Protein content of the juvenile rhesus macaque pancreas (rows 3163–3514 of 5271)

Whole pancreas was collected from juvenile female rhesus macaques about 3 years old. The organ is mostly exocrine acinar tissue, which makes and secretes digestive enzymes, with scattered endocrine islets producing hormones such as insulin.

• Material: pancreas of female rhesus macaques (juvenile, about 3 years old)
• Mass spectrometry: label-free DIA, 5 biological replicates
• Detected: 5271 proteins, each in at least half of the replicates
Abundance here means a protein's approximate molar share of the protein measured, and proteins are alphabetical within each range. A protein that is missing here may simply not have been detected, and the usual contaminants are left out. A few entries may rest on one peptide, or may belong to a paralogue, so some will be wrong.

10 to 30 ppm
A0A1D5Q263; A0A1D5QDY6; A0A1D5QLE7; A0A1D5QRT9; A0A1D5RCP6; A0A1D5RFU5; A0A1D5RGR6; Adenosylhomocysteinase like 2 (AHCYL2); Tether containing UBX domain for GLUT4 (ASPSCR1); V-type proton ATPase subunit a (ATP6V0A2); Pre-mRNA-splicing factor SPF27 (BCAS2); Coiled-coil domain-containing protein 93 (CCDC93).
C-type lectin domain family 3 member B (CLEC3B); CTP synthase (CTPS2); DDB1- and CUL4-associated factor 7 (DCAF7); DnaJ homolog subfamily C member 5 (DNAJC5); Desmocollin 2 (DSC2); Deoxyuridine 5'-triphosphate nucleotidohydrolase (DUT); Protein 4.1 (EGK_00472); Complement factor H (EGK_01830); Lethal giant larvae homologue 2 domain-containing protein (EGK_08981); Transferrin receptor protein 2 (EGK_13536); GOLD domain-containing protein (EGK_18416); ATP-dependent RNA helicase SUPV3L1, mitochondrial (EGK_19777).
Elongator complex protein 4 (ELP4); ER membrane protein complex subunit 8 (EMC8); Exocyst complex component 8 (EXOC8); F6QTW0; F6X9Y3; F7H5B5; F-box protein 6 (FBXO6); G7N6T5; G7N927; GRIP and coiled-coil domain containing 2 (GCC2); Glutamate--cysteine ligase regulatory subunit (GCLM); Guanylate kinase (GUK1).
Inactive hydroxysteroid dehydrogenase-like protein 1 (HSDL1); Integrin subunit alpha 3 (ITGA3); Shootin-1 (KIAA1598); NADH-ubiquinone oxidoreductase chain 4 (ND4); cysteine desulfurase (NFS1); 5', 3'-nucleotidase, cytosolic (NT5C); UDP-N-acetylglucosamine--peptide N-acetylglucosaminyltransferase 110 kDa subunit (OGT); protein-serine/threonine phosphatase (PPM1G); Vimentin (PRPH); Alanyl-tRNA editing protein Aarsd1 (PTGES3L); RNA-binding protein 25 (RBM25); Reticulocalbin-3 (RCN2).
Endophilin-B2 (SH3GLB2); Anion exchange protein (SLC4A2); Sortilin (SORT1); non-specific serine/threonine protein kinase (STK25); Torsin A interacting protein 2 (TOR1AIP2); TraB domain-containing protein (TRABD); Tetratricopeptide repeat protein 1 (TTC1); Twinfilin actin binding protein 2 (TWF2); Villin-1 (VIL1).

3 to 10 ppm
A0A1D5Q2E5; A0A1D5Q2V4; A0A1D5Q4H9; Ig-like domain-containing protein (A0A1D5Q4U0); A0A1D5Q5N9; A0A1D5Q5U3; A0A1D5Q6Q8; A0A1D5Q8E6; A0A1D5Q8Z6; A0A1D5Q901; A0A1D5Q911; A0A1D5QBR3; A0A1D5QCL9; A0A1D5QDB6; A0A1D5QEF1; A0A1D5QEX4; A0A1D5QGA5; A0A1D5QKA9; A0A1D5QM41; A0A1D5QN59; A0A1D5QPV3; A0A1D5QV07; A0A1D5QXF3; A0A1D5QXG4; A0A1D5QYN4; A0A1D5R0L4; A0A1D5R2V6; A0A1D5R499; A0A1D5R6A0; A0A1D5R9A7.
A0A1D5R9F9; A0A1D5RAA7; A0A1D5RF19; A0A1D5RGN6; A0A1D5RIC7; Tumor necrosis factor receptor superfamily member 5 (A0A2Z4BXJ8); ATP binding cassette subfamily D member 1 (ABCD1); Actin binding LIM protein family member 2 (ABLIM2); 2-aminoethanethiol dioxygenase (ADO); AT-hook containing transcription factor 1 (AHCTF1); Ferroptosis suppressor protein 1 (AIFM2); Dol-P-Man:Man(5)GlcNAc(2)-PP-Dol alpha-1,3-mannosyltransferase (ALG3); Rabankyrin-5 (ANKFY1); Anoctamin (ANO6); Anthrax toxin receptor (ANTXR2); AP-1 complex subunit gamma (AP1G2); Apolipoprotein B-100 (APOB); RNA helicase aquarius (AQR); ARFGEF family member 3 (ARFGEF3); ADP ribosylation factor interacting protein 1 (ARFIP1); Armadillo repeat-containing protein 6 (ARMC6); Activating signal cointegrator 1 complex subunit 2 (ASCC2); V-type proton ATPase subunit G (ATP6V1G1); Beta-1,3-glucosyltransferase (B3GLCT); Bcl-2 homologous antagonist/killer (BAK1); Apoptosis regulator BAX (BAX); Mitochondrial chaperone BCS1 (BCS1L); B double prime 1, subunit of RNA polymerase III transcription initiation factor IIIB (BDP1); BET1-like protein (BET1L); Bridge-like lipid transfer protein family member 3A (BLTP3A).
Protein C10 (C11H12orf57); Vacuolar fusion protein CCZ1 homolog-like (C7orf28B); Calcium-binding and coiled-coil domain-containing protein 1 (CALCOCO1); Calpain-5 (CAPN5); Coiled-coil and C2 domain-containing protein 1A (CC2D1A); Coiled-coil domain containing 9 (CCDC9); Complement decay-accelerating factor (CD55); Cyclin-dependent kinase 12 (CDK12); Anamorsin (CIAPIN1); Cap-specific mRNA (nucleoside-2'-O-)-methyltransferase 1 (CMTR1); Cytochrome c oxidase assembly factor 5 (COA5); Conserved oligomeric Golgi complex subunit 1 (COG1); COMM domain containing 10 (COMMD10); Ubiquinone biosynthesis protein COQ4 homolog, mitochondrial (COQ4); Ubiquinone biosynthesis monooxygenase COQ6, mitochondrial (COQ6); cAMP responsive element binding protein 1 (CREB1); Dihydropyrimidinase-related protein 1 (CRMP1); Tyrosine-protein kinase (CSK); Cleavage stimulation factor subunit 3 (CSTF3); Cullin-1 (CUL1); 25/26-hydroxycholesterol 7alpha-hydroxylase (CYP7B1); Dephospho-CoA kinase domain-containing protein (DCAKD); Sphingolipid delta(4)-desaturase DES1 (DEGS1); Disco interacting B (DIP2B); ATP synthase subunit s, mitochondrial (DMAC2L); dipeptidyl-peptidase IV (DPP9); Dynein light chain Tctex-type 1 (DYNLT1); Delta(3)-Delta(2)-enoyl-CoA isomerase (ECI2); Elongation factor 1-alpha (EEF1A2); EF-hand calcium binding domain 14 (EFCAB14).
EGF-containing fibulin-like extracellular matrix protein 1 (EFEMP1); Heat shock protein family A (Hsp70) member 12B (EGK_02619); Complex 1 LYR protein domain-containing protein (EGK_03470); U4/U6.U5 tri-snRNP-associated 110 kDa protein (EGK_05987); Vacuolar protein sorting-associated protein 11 homolog (EGK_06975); small monomeric GTPase (EGK_10043); Peptidyl-prolyl cis-trans isomerase (EGK_10076); AP-1 complex subunit mu-2 (EGK_10105); PH domain-containing protein (EGK_10858); Glycogen synthase kinase-3 beta (EGK_11331); TATA element modulatory factor 1 TATA binding domain-containing protein (EGK_11500); WD repeat domain phosphoinositide-interacting protein 2 (EGK_13448); Large ribosomal subunit protein bL32m (EGK_13748); Complement factor B (EGK_14738); Histone deacetylase (EGK_15423); Proton-coupled zinc antiporter SLC30A9, mitochondrial (EGK_15679); Ceramide transfer protein (EGK_16596); Protein GOLM2 (EGK_17440); Protein HGH1 homolog (EGK_19361); Arylsulfatase D (EGK_20229); Bis(5'-adenosyl)-triphosphatase ENPP4 (ENPP4); Band 4.1-like protein 5 (EPB41L5); [tau protein] kinase (ERF); Endoplasmic reticulum metallopeptidase 1 (ERMP1); Exosome complex component RRP46 (EXOSC5); Exosome complex component MTR3 (EXOSC6); Coagulation factor XIII A chain (F13A1); Prothrombin (F2); F6R8A7; F6RD69.
39S ribosomal protein L18, mitochondrial (F6SPM3); F6TS77; F6VEP0; F6W1N3; F6Y0T1; F6YNU9; F6YUM0; F7ADC4; F7BPT8; F7C2N6; F7CYX8; F7ERK5; F7GGT6; F7HHI6; F7HIR8; F7HJ16; F7HP24; F7HRB8; IgG receptor FcRn large subunit p51 (FCGRT); peptidylprolyl isomerase (FKBP5); Formin-binding protein 1-like (FNBP1L); Secreted frizzled-related protein 3 (FRZB); L-fucose kinase (FUK); Polypeptide N-acetylgalactosaminyltransferase (GALNT1); Ganglioside-induced differentiation-associated protein 1 (GDAP1); Gem-associated protein 5 (GEMIN5); folate gamma-glutamyl hydrolase (GGH); Glyoxalase domain-containing protein 5 (GLOD5); Ganglioside GM2 activator (GM2A); Guanine nucleotide-binding protein subunit gamma (GNG12).
Glucosamine-6-phosphate isomerase (GNPDA2); alanine transaminase (GPT2); GTP-binding protein 1 (GTPBP1); Glycogen [starch] synthase (GYS2); H9YVE1; Guanosine-3',5'-bis(diphosphate) 3'-pyrophosphohydrolase MESH1 (HDDC3); Hypoxia-inducible factor 1-alpha inhibitor (HIF1AN); Protein Hook homolog 3 (HOOK3); Heat shock protein beta-6 (HSPB6); Hsp70-binding protein 1 (HSPBP1); Heat shock protein 105 kDa (HSPH1); Islet cell autoantigen 1 (ICA1); Intercellular adhesion molecule 1 (ICAM1); Insulin-like growth factor-binding protein 7 (IGFBP7); Inositol polyphosphate-4-phosphatase type I A (INPP4A); Integrator complex subunit 10 (INTS10); Inositol 1,4,5-triphosphate receptor associated 2 (IRAG2); Long-chain specific acyl-CoA dehydrogenase, mitochondrial (KANSL1L); Lysine-specific histone demethylase (KDM1A); Kinesin light chain (KLC3); Importin subunit alpha (KPNA1); Ladinin-1 (LAD1); Ragulator complex protein LAMTOR1 (LAMTOR1); LIM and senescent cell antigen-like-containing domain protein (LIMS1); Luc7-like protein (LUC7L3); MAGE family member D2 (MAGED2); Matrix AAA peptidase interacting protein 1 (MAIP1); Alpha-mannosidase (MAN2B1); Muscleblind like splicing regulator 2 (MBNL2); Membrane magnesium transporter (MMGT1).
Myelin protein P0 (MPZ); Large ribosomal subunit protein uL4m (MRPL4); Mitochondrial ribosomal protein S22 (MRPS22); 28S ribosomal protein S35, mitochondrial isoform 1 (MRPS35); N-alpha-acetyltransferase 25, NatB auxiliary subunit (NAA25); Glutamine-dependent NAD(+) synthetase (NADSYN1); Nectin-1 (NECTIN1); Nectin cell adhesion molecule 2 (NECTIN2); E3 ubiquitin-protein ligase NEDD4-like (NEDD4L); NEK6-subfamily protein kinase (NEK7); Serine/threonine-protein kinase Nek9 (NEK9); 60S ribosomal export protein NMD3 (NMD3); Nucleolar protein 16 (NOP16); NAD(P)H dehydrogenase [quinone] 1 (NQO1); N-terminal Xaa-Pro-Lys N-methyltransferase 1 (NTMT1); Tudor-interacting repair regulator protein (NUDT16L1); ADP-ribose pyrophosphatase, mitochondrial (NUDT9); Protein numb homolog (NUMB); Nuclear pore complex protein Nup155 (NUP155); Nuclear pore complex protein Nup93 (NUP93); Nuclear pore complex protein Nup98-Nup96 (NUP98); Platelet-activating factor acetylhydrolase (PAFAH2); Myopalladin (PALLD); Paralemmin-1 (PALM); Protein-serine/threonine kinase (PDK3); Platelet endothelial cell adhesion molecule (PECAM1); Pescadillo homolog (PES1); Peroxisomal membrane protein PEX14 (PEX14); Peroxisomal biogenesis factor 19 (PEX19); Peptidoglycan recognition protein 2 (PGLYRP2).
GPI ethanolamine phosphate transferase 3, catalytic subunit (PIGO); Phosphatidylinositol glycan anchor biosynthesis class S (PIGS); Plakophilin 2 (PKP2); Phosphoinositide phospholipase C (PLCD1); Probable thioesterase PNKD (PNKD); Protein O-glucosyltransferase 1 (POGLUT1); DNA-directed RNA polymerase II subunit GRINL1A (POLR2M); Nuclear inhibitor of protein phosphatase 1 (PPP1R8); Serine/threonine-protein phosphatase 2A 56 kDa regulatory subunit (PPP2R5A); Protein phosphatase 6 regulatory subunit 3 (PPP6R3); Vacuolar protein sorting-associated protein 33B (PRC1); Prolyl endopeptidase (PREPL); 5'-AMP-activated protein kinase subunit gamma-1 (PRKAG1); Serine/threonine-protein kinase PRP4 homolog (PRP4K); U4/U6 small nuclear ribonucleoprotein Prp3 (PRPF3); Hypoxanthine phosphoribosyltransferase (PRTFDC1); Small ribosomal subunit protein mS39 (PTCD3); Prostacyclin synthase (PTGIS); Inactive tyrosine-protein kinase 7 (PTK7); Tyrosine-protein phosphatase non-receptor type (PTPN6); Receptor-type tyrosine-protein phosphatase F (PTPRF); Periodic tryptophan protein 1 homolog (PWP1); small monomeric GTPase (RAB8B); DNA repair protein RAD50 (RAD50); Helicase ARIP4 (RAD54L2); Receptor expression-enhancing protein (REEP3); E3 ubiquitin-protein ligase RING1 (RING1); Protein XRP2 (RP2); Ribosomal protein S6 kinase (RPS6KA3); Histone deacetylase complex subunit SAP18 (SAP18).
Nucleoporin SEH1 (SEH1L); SH3 domain containing GRB2 like 2, endophilin A1 (SH3GL2); Superkiller complex protein 3 (SKIC3); Mitochondrial outer membrane protein SLC25A46 (SLC25A46); Sulfate transporter (SLC26A2); Protein-lysine N-trimethyltransferase SMYD5 (SMYD5); SPRY domain-containing protein 7 (SPRYD7); Suppression of tumorigenicity 7 (ST7); Striatin (STRN); Striatin-3 (STRN3); Syntaxin 10 (STX10); Syntaxin-8 (STX8); Transcription elongation factor SPT4 (SUPT4H1); Synaptojanin-2-binding protein (SYNJ2BP); Transport and golgi organization 2 homolog (TANGO2); Deoxyribonuclease TATDN1 (TATDN1); Treacle ribosome biosis factor 1 (TCOF1); Tuftelin-interacting protein 11 (TFIP11); Transmembrane protein 106B (TMEM106B); GDT1 family protein (TMEM165); Transmembrane protein 219 (TMEM219); Transmembrane protein 70 (TMEM70); Trimethyllysine dioxygenase, mitochondrial (TMLHE); Protein disulfide-isomerase TMX3 (TMX3); TPD52 like 1 (TPD52L1); E3 ubiquitin-protein ligase TRIM32 (TRIM32); Pachytene checkpoint protein 2 homolog (TRIP13); TSC22 domain family member 4 (TSC22D4); Tetraspanin (TSPAN8); Alpha-taxilin (TXLNA).
Ubiquitin associated protein 2 (UBAP2); UEV and lactate/malate dehyrogenase domains (UEVLD); Protein unc-119 homolog B (UNC119B); Ubiquinol-cytochrome-c reductase complex assembly factor 3 (UQCC3); Ubiquitin carboxyl-terminal hydrolase (USP15); Ubiquitin carboxyl-terminal hydrolase 47 (USP47); Vesicle-associated membrane protein 7 (VAMP7); Vasodilator stimulated phosphoprotein (VASP); Vacuolar protein sorting-associated protein 16 homolog (VPS16); Vacuolar protein sorting-associated protein 52 homolog (VPS52); Vacuolar protein sorting-associated protein 53 homolog (VPS53); Vacuolar protein sorting-associated protein 8 homolog (VPS8); Vesicle transport through interaction with t-SNAREs 1B (VTI1B); von Willebrand factor A domain containing 5B2 (VWA5B2); WW domain-binding protein 11 (WBP11); WD repeat and FYVE domain-containing protein 1 (WDFY1); WD repeat-containing protein 11 (WDR11); pre-mRNA 3' end processing protein WDR33 (WDR33); WD repeat-containing protein 43 (WDR43); WD repeat-containing protein 48 (WDR48); ATPase WRNIP1 (WRNIP1); ATP-dependent zinc metalloprotease YME1L1 (YME1L1); Zinc finger CCHC domain-containing protein 8 (ZCCHC8); Small ribosomal subunit protein uS5m (ZNF514); Zinc finger ZZ-type and EF-hand domain containing 1 (ZZEF1).